# Rhophilin-2 (RHPN2), Homo sapiens [Q8IUC4] (entries 1 to 160 of 320)

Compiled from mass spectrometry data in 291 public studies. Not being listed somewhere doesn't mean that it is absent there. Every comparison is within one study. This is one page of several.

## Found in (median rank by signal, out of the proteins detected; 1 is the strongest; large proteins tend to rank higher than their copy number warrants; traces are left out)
- melanoma  #420 of 7300 (1 study)
- low-grade serous ovarian cancer cells  #640 of 3400 (1 study)
- Panc-1 cells  #980 of 5900 (7 studies, 500 to 1700)
- A549-hACE2 cells  #1200 of 6700 (1 study)
- renal proximal tubular epithelial cells (Homo sapiens with BK polyomavirus)  #1300 of 7500 (1 study)
- bone marrow mesenchymal stem cells  #950 of 4000 (1 study)
- renal proximal tubular epithelial cells  #1300 of 7500 (1 study)
- A549-hACE2 cells (Homo sapiens with Severe acute respiratory syndrome coronavirus 2)  #1200 of 6700 (1 study)
- intestinal organoid monolayers (Homo sapiens with microbial community)  #1200 of 6300 (1 study)
- MDA-MB-468 cells  #1400 of 6700 (3 studies, 1300 to 2000)
- SCaBER cells  #1300 of 5400 (1 study)
- A1847 cells  #1200 of 4400 (1 study)
- HPAC cells  #1300 of 4300 (2 studies, 1000 to 1600)
- Panc 10.05 cells  #1500 of 5500 (1 study)
- A-498 cells  #1800 of 7400 (1 study)
- PANC-1 and stellate cell co-culture  #980 of 2200 (1 study)
- NCI-H1568 cells  #1800 of 7200 (1 study)
- A549 cells (Homo sapiens with Simian adenovirus Y25 with Severe acute respiratory syndrome coronavirus 2)  #1700 of 6400 (1 study)
- Hs 578T cells  #1700 of 5500 (1 study)
- LS1034 cells  #2100 of 7900 (1 study)
- intestinal epithelial cell monolayers  #1800 of 5500 (1 study)
- Huh7 cells (Homo sapiens with MERS coronavirus)  #2000 of 6900 (1 study)
- pancreatic duct-like organoids  #1800 of 5200 (2 studies, 1500 to 2200)
- KM12C cells  #2100 of 6800 (1 study)
- SKOV3-IP1 cells  #2100 of 6300 (1 study)
- placenta barrier model  #2200 of 7000 (1 study)
- Calu-3 cells (Homo sapiens with Severe acute respiratory syndrome coronavirus 2)  #2300 of 7400 (4 studies, 1100 to 3100)
- Caco-2 cells  #1900 of 5200 (5 studies, 1700 to 2700)
- iPSC-derived astrocytes (Homo sapiens with JC polyomavirus)  #2400 of 7600 (1 study)
- SK-BR-3 cells  #2100 of 5600 (3 studies, 960 to 2700)
- trophoblast stem cells  #2100 of 5200 (2 studies, 730 to 3400)
- A549-ACE2 cells  #2200 of 6000 (2 studies, 1700 to 2700)
- low-grade serous ovarian carcinoma cell lines  #2100 of 5500 (1 study)
- VCaP cells  #2300 of 6300 (2 studies, 2100 to 2600)
- pancreatic islets  #2000 of 4700 (1 study)
- H1299 cells  #2600 of 7500 (2 studies, 1300 to 3800)
- prostate tumor orthograft (Homo sapiens with Mus musculus)  #1600 of 3000 (1 study)
- SW1990 cells  #2500 of 7000 (1 study)
- A549-ACE2 cells (Homo sapiens with Severe acute respiratory syndrome coronavirus 2)  #2300 of 6000 (2 studies, 1800 to 2900)
- A549 cells  #2500 of 6700 (20 studies, middle half 1800 to 2900)
- induced hepatocytes  #2400 of 5900 (1 study)
- DU145 cells  #2400 of 6200 (2 studies, 1700 to 3200)
- MDA-MB-231-LM2 cells  #2300 of 5600 (1 study)
- MCF-7 cells  #2600 of 6900 (15 studies, middle half 2200 to 3500)
- enteroids  #2500 of 6300 (1 study)
- blastocyst  #2400 of 5800 (1 study)
- RMG-1 cells  #1600 of 2500 (1 study)
- jejunal enteroids  #2600 of 6700 (1 study)
- cortical organoids  #2200 of 4900 (2 studies, 1500 to 2900)
- DLD-1 cells  #2800 of 7800 (4 studies, 2200 to 4700)
- mammary epithelial and breast cancer cell lines  #2100 of 4300 (1 study)
- UMRC-2 cells  #1600 of 2400 (1 study)
- Caco-2 cells (Homo sapiens with Severe acute respiratory syndrome coronavirus 2)  #2300 of 5100 (4 studies, 1300 to 3200)
- D283 Med cells  #3200 of 9600 (1 study)
- NIH:OVCAR-3 cells  #2300 of 4900 (1 study)
- pancreatic stroma  #2400 of 5300 (1 study)
- sperm  #2400 of 5000 (5 studies, 1100 to 3200)
- A549 cells (Homo sapiens with Influenza B virus)  #2500 of 5300 (1 study)
- ovarian clear cell carcinoma cells  #2700 of 6100 (1 study)
- LS180 cells  #3600 of 11000 (1 study)
- trophectoderm-like cells  #3200 of 8600 (1 study)
- KM12SM cells  #2800 of 6700 (1 study)
- A549-ACE2 cells (Homo sapiens with Severe acute respiratory syndrome-related coronavirus)  #2600 of 5700 (1 study)
- A549 cells (Homo sapiens with Influenza A virus)  #2900 of 7100 (4 studies, 1900 to 3500)
- KURAMOCHI cells  #2500 of 5100 (1 study)
- MCF7 and T47D cells  #3000 of 7400 (1 study)
- T47D cells  #2600 of 5600 (1 study)
- embryoid bodies  #2500 of 4700 (1 study)
- SU.86.86 cells  #3200 of 7900 (1 study)
- Calu-3 cells  #3100 of 7400 (2 studies, 3100 to 3200)
- A549 cells (Homo sapiens with Severe acute respiratory syndrome coronavirus 2)  #2800 of 6000 (2 studies, 2300 to 3400)
- AsPC-1 cells  #3000 of 6700 (1 study)
- iPSC-derived midbrain progenitor cells  #3000 of 6700 (1 study)
- NCI-H660 cells  #3600 of 9500 (1 study)
- SW1463 cells  #3500 of 8600 (1 study)
- HT-29 cells  #3600 of 9100 (3 studies, 2200 to 4500)
- ovarian carcinoma  #2500 of 4400 (1 study)
- prostate cancer organoids  #3200 of 7100 (1 study)
- OVSAHO cells  #2700 of 5000 (1 study)
- transplanted colon organoids  #3200 of 6700 (1 study)
- SNU-C5 cells (Homo sapiens with Escherichia coli)  #3700 of 9100 (1 study)
- BT-20 cells  #3500 of 8100 (1 study)
- colorectal tumor  #3500 of 8000 (2 studies, 2500 to 4500)
- foreskin fibroblasts  #3700 of 9000 (1 study)
- NCI-H2030 cells  #2800 of 5000 (1 study)
- tumor  #3100 of 6200 (1 study)
- EGI-1 cells  #3000 of 5800 (1 study)
- hESC-derived organoids  #3400 of 7200 (1 study)
- urothelial cells (Homo sapiens with BK polyomavirus)  #3500 of 7500 (1 study)
- MM.1S cells  #3700 of 8300 (1 study)
- SNU-C5 cells  #3600 of 8000 (1 study)
- colon organoids  #3000 of 5400 (2 studies, 1700 to 4200)
- HCT116 cells  #3400 of 6700 (15 studies, middle half 2800 to 4100)
- AGS cells  #3000 of 5300 (3 studies, 900 to 3100)
- Huh7 cells (Homo sapiens with SARS coronavirus)  #3300 of 6500 (1 study)
- OECM-1 cells  #3300 of 6700 (1 study)
- KM12 cells  #3400 of 6700 (1 study)
- 22Rv1 cells  #3500 of 7300 (1 study)
- JJN-3 cells  #3800 of 8400 (1 study)
- iPSC-derived neural cells  #3700 of 8300 (1 study)
- PC-3 cells  #3300 of 6500 (2 studies, 2700 to 4000)
- urothelial cells  #3600 of 7500 (1 study)
- naive pluripotent stem cells  #2700 of 4300 (1 study)
- ovarian tumor  #3600 of 7300 (3 studies, 3400 to 5600)
- A375 cells  #3800 of 8000 (3 studies, 3500 to 5000)
- IGROV1 cells  #3000 of 5200 (1 study)
- HCT-15 cells  #3100 of 5400 (1 study)
- colon goblet cells  #3500 of 6800 (1 study)
- SUM159PT cells  #3400 of 6400 (2 studies, 2900 to 3800)
- OVCAR-8 cells  #3300 of 6000 (1 study)
- MIA PaCa-2 cells  #3800 of 7800 (2 studies, 2700 to 4900)
- JHOC-5 cells  #3600 of 6900 (2 studies, 2400 to 4800)
- Huh7 cells  #3800 of 7500 (8 studies, middle half 3200 to 4300)
- kidney tubulointerstitium  #3600 of 6800 (1 study)
- LNCaP cells  #3500 of 6300 (5 studies, 2200 to 3800)
- SK-MEL-28 cells  #4500 of 11000 (1 study)
- BT-474 cells  #3400 of 5800 (4 studies, 1400 to 5200)
- kidney tubular epithelial cells  #4300 of 9200 (1 study)
- liver  #3700 of 7000 (3 studies, 170 to 4700)
- exocrine pancreas parenchyma  #3400 of 5900 (1 study)
- pancreatic tumor  #4100 of 8200 (2 studies, 3500 to 4700)
- embryonic stem cells  #4000 of 8100 (4 studies, 2700 to 4700)
- colorectal cancer organoids  #3600 of 6300 (2 studies, 3400 to 3700)
- nasal epithelium ALI culture  #3000 of 4300 (1 study)
- 1321N1 cells  #4700 of 11000 (1 study)
- kidney  #3600 of 6400 (1 study)
- gastric cancer cell lines  #3900 of 7500 (1 study)
- SK-N-BE(2) cells  #4000 of 7600 (1 study)
- iPSC-derived astrocytes  #3600 of 6100 (2 studies, 3500 to 3800)
- HepG2 cells  #4200 of 8200 (8 studies, middle half 3600 to 4700)
- U251 cells  #3800 of 6600 (2 studies, 3700 to 3900)
- induced pluripotent stem cells  #4200 of 7900 (10 studies, middle half 3400 to 4400)
- K562 cells  #4300 of 8300 (2 studies, 3800 to 4800)
- jejunal enterocytes  #3700 of 6200 (1 study)
- kidney cortex  #3700 of 6200 (1 study)
- KM12L4a cells  #3600 of 5600 (1 study)
- luminal progenitor cells  #3700 of 5800 (1 study)
- SK-OV-3 cells  #3400 of 4900 (1 study)
- MCF10A cells  #3900 of 6500 (2 studies, 2800 to 5000)
- NB1 cells  #4000 of 6700 (1 study)
- GP2d cells  #3900 of 6200 (1 study)
- iPSC-derived cardiomyocytes  #5200 of 11000 (1 study)
- NCI-H929 cells  #4600 of 8500 (1 study)
- lung  #4200 of 6700 (2 studies, 3200 to 5100)
- cerebral organoids  #4500 of 7800 (1 study)
- Ishikawa cells  #4200 of 6800 (1 study)
- colorectal adenoma  #4100 of 6300 (2 studies, 3500 to 4600)
- HCCLM3 cells  #3900 of 5800 (1 study)
- U2OS cells  #4300 of 7000 (6 studies, 2900 to 6800)
- glioblastoma cells  #4800 of 8700 (2 studies, 3300 to 6300)
- hTERT RPE-1 cells  #4400 of 7100 (1 study)
- EBC-1 cells  #4400 of 7100 (1 study)
- MD55A3 cells  #4500 of 7700 (1 study)
- OPM-2 cells  #4700 of 8100 (1 study)
- PSN1 cells  #4900 of 8900 (1 study)
- mammary xenograft tumor (Homo sapiens with Mus musculus)  #4700 of 8100 (1 study)
- HAP1 cells  #4500 of 7400 (6 studies, 2200 to 5500)
- metastatic pancreatic ductal adenocarcinoma tumor  #4500 of 7000 (1 study)
- LNCaP AI cells  #4400 of 6700 (1 study)
- iPSC-derived dopaminergic neurons  #5100 of 8800 (1 study)